Title: Sarcoplasmic/endoplasmic reticulum calcium ATPase 2 (Atp2a2), Rattus norvegicus

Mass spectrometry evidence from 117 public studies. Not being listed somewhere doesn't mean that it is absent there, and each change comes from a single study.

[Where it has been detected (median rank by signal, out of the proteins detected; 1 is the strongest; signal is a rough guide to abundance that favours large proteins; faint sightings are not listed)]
right atrium: rank 5 of 5700 (1 study)
left atrium: rank 5 of 5600 (1 study)
left ventricle: rank 6 of 5400 (1 study)
right ventricle: rank 12 of 3200 (2 studies, 8 to 17)
heart ventricle: rank 11 of 2100 (1 study)
cardiomyocytes: rank 23 of 3500 (4 studies, 14 to 100)
heart: rank 24 of 2100 (14 studies, middle half 16 to 38)
primitive heart tube: rank 49 of 7100 (1 study)
cardiomyocyte-neuron co-culture: rank 31 of 2500 (1 study)
heart left ventricle: rank 52 of 3000 (4 studies, 34 to 100)
atrial cardiomyocytes: rank 82 of 4400 (1 study)
INS-1 832/13 cells: rank 79 of 3200 (1 study)
medial prefrontal cortex: rank 100 of 4500 (1 study)
skeletal muscle: rank 78 of 2600 (2 studies, 70 to 87)
lateral septum: rank 100 of 3800 (1 study)
INS-1E cells: rank 160 of 6300 (2 studies, 67 to 250)
neurointermediate lobe of pituitary: rank 180 of 7400 (2 studies, 140 to 220)
neocortex: rank 120 of 3300 (1 study)
Sertoli cells: rank 150 of 4400 (1 study)
hippocampus: rank 150 of 4400 (9 studies, middle half 94 to 200)
frontal cortex: rank 190 of 5800 (2 studies, 89 to 290)
spermatocytes: rank 160 of 4300 (1 study)
medial amygdala: rank 170 of 4500 (1 study)
prostate: rank 160 of 3900 (1 study)
lung: rank 190 of 5100 (3 studies, 190 to 680)
cardiac fibroblasts: rank 140 of 2800 (1 study)
cerebellum molecular layer: rank 200 of 5100 (1 study)
R28 cells: rank 190 of 4200 (1 study)
muscle: rank 120 of 1400 (1 study)
spermatids: rank 210 of 4200 (1 study)
nucleus accumbens: rank 270 of 5900 (2 studies, 180 to 360)
oligodendrocyte precursor cells: rank 220 of 3400 (1 study)
INS-1 cells: rank 280 of 5000 (1 study)
biotube graft: rank 170 of 1600 (1 study)
brain: rank 250 of 3200 (9 studies, middle half 180 to 370)
gastrocnemius muscle: rank 91 of 400 (1 study)
submandibular gland: rank 310 of 4700 (1 study)
cerebellar white matter: rank 320 of 4900 (1 study)
heart primordium: rank 410 of 7200 (1 study)
cortical neurons: rank 290 of 3300 (2 studies, 280 to 290)
bone marrow mesenchymal stromal cells: rank 460 of 7300 (1 study)
colon: rank 240 of 1800 (1 study)
spinal dorsal horn: rank 240 of 1700 (1 study)
RCS cells: rank 370 of 3400 (1 study)
blood: rank 270 of 1400 (1 study)
C6 cells: rank 240 of 1100 (2 studies, 220 to 260)
astrocytes: rank 370 of 2200 (2 studies, 340 to 390)
trigeminal ganglion: rank 540 of 4800 (1 study)
kidney tubules: rank 600 of 5900 (1 study)
glomerulus: rank 680 of 6200 (1 study)
spinal cord: rank 650 of 5500 (4 studies, 260 to 1000)
plantaris muscle: rank 310 of 1100 (1 study)
kidney: rank 640 of 4000 (6 studies, 240 to 830)
liver: rank 660 of 3300 (13 studies, middle half 540 to 800)
tibialis anterior muscle: rank 290 of 640 (1 study)
cultured neuronal cells: rank 920 of 6300 (1 study)
NR8383 macrophages: rank 430 of 1300 (1 study)
PC12 cells: rank 710 of 3600 (1 study)
testis: rank 660 of 3000 (4 studies, 190 to 830)
cochlea: rank 540 of 2000 (1 study)
liver microtissues: rank 360 of 880 (1 study)
NR8383 cells: rank 750 of 3700 (2 studies, 460 to 1000)
spleen: rank 760 of 2600 (1 study)
skin: rank 470 of 780 (1 study)
primary hepatocytes: rank 840 of 2200 (1 study)
thymus: rank 1100 of 3800 (1 study)

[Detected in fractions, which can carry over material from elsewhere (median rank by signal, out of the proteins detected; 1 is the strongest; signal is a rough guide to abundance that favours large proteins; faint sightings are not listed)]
heart, mitochondria: rank 4 of 790 (1 study)
right ventricle, mitochondria: rank 11 of 2500 (1 study)
L6 myoblasts, membranes: rank 24 of 6200 (1 study)
cardiomyocytes, membranes and myofilaments: rank 18 of 1500 (1 study)
INS-1E cells, membranes: rank 65 of 9300 (1 study)
frontal cortex, synaptosomes: rank 68 of 6700 (1 study)
hippocampus, synaptoneurosomes: rank 64 of 3800 (1 study)
spermatids, manchette: rank 79 of 1700 (1 study)
hippocampus, synaptosomes: rank 100 of 2100 (1 study)
striatum, membranes: rank 120 of 2400 (1 study)
liver, microsomes: rank 240 of 5400 (1 study)
brain, synaptic vesicles: rank 160 of 2300 (2 studies, 150 to 170)
INS-1E cells, nucleus: rank 660 of 9300 (1 study)
cultured neurons, membranes: rank 430 of 2300 (1 study)

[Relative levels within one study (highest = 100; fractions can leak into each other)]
heart 100, skeletal muscle 26, brain 9, liver 2, down to spleen 1
skeletal muscle 100, kidney 23, lung 19, testis 18
brain 100, kidney 42, liver 40, testis 39
angiotumoroids 100, microvascular fragment spheroids 72, tumor cell spheroids 43
fractions of INS-1E cells: membranes 100, whole 35, nucleus 21, cytoplasm 1

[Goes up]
angiotumoroid (tumor cells plus microvascular fragments) vs tumor cell spheroid [angiotumoroids of primary rat breast tumor cells co-cultured with adipose-derived microvascular fragments in low-attachment culture vs spheroids of primary rat breast tumor cells grown in low-attachment culture]: 2.1-fold (n=4)

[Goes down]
Tbx18 transduction vs GFP transduction [neonatal rat ventricular myocytes in culture]: 1.6-fold (n=5)

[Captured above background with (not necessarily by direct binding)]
Tent5a wild-type pull-down vs uninduced control pull-down [anti-HA pull-downs from rat INS-1E cells]: 7.8-fold (n=4)
catalytically inactive Tent5a M1 pull-down vs uninduced control pull-down [anti-HA pull-downs from rat INS-1E cells]: 11-fold (n=4)
PDE2A2-mCherry pull-down vs mCherry alone [RFP-Trap pull-downs from neonatal rat ventricular myocytes]: 3.7-fold (n=3)
PDE3A1-mCherry pull-down vs mCherry alone [RFP-Trap pull-downs from neonatal rat ventricular myocytes]: 9.5-fold (n=3)

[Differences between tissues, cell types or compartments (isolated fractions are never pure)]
brain vs liver [Rattus norvegicus]: 2.4-fold higher (n=3)
cardiac fibroblasts vs cardiomyocytes [Rattus norvegicus]: 4.8-fold lower (n=3)
defect callus with scaffold vs contralateral bone, diabetic rats, 21 days [femoral bone tissue of rats]: 1.7-fold lower (n=4)
cytoplasm vs total lysate [Rattus norvegicus INS-1E cells]: 110-fold lower (n=3)
membrane fraction vs total lysate [Rattus norvegicus INS-1E cells]: 2.3-fold higher (n=3)
nucleus vs total lysate [Rattus norvegicus INS-1E cells]: 1.8-fold lower (n=3)
liver vs brain [Rattus norvegicus]: 3.9-fold lower (n=8, technical repeats)
skeletal muscle vs liver, both fresh frozen [Rattus norvegicus]: 18-fold higher (n=4)
skeletal muscle vs heart [Rattus norvegicus]: 3.2-fold lower (n=8, technical repeats)
leg muscle vs kidney [Rattus norvegicus]: 4.7-fold higher (n=4)